== Mus musculus Agbl4 – Cytosolic carboxypeptidase 6 ==

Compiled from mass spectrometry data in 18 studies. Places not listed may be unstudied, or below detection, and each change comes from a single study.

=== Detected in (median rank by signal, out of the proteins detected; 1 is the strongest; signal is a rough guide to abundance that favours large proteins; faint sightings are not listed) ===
- cardiomyocytes — rank 520 of 910 (1 study)
- liver — rank 5200 of 11000 (1 study)
- hypothalamus — rank 4300 of 6700 (2 studies, 3900 to 4700)
- round spermatids — rank 4400 of 7000 (1 study)
- brain — rank 4800 of 8000 (6 studies, 4000 to 7300)
- hippocampus — rank 4600 of 7300 (3 studies, 4600 to 5400)
- striatum — rank 5000 of 8800 (1 study)
- thalamus — rank 5100 of 8800 (1 study)
- forebrain — rank 5000 of 7600 (1 study)
- cerebral cortex — rank 5700 of 8600 (1 study)

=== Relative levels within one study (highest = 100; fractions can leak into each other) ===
- liver 100, brain 40, kidney 21

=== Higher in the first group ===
- sorted male germ cells from mouse testis; early diplotene vs late pachytene spermatocytes: 2.7x (n=3)

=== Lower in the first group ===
- corpus callosum of mice; lysolecithin lesion at 7 dpi vs no injection: 1.5x (n=4)

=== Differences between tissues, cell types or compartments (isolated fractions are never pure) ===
- Mus musculus; liver vs brain: 2.5x higher (n=2)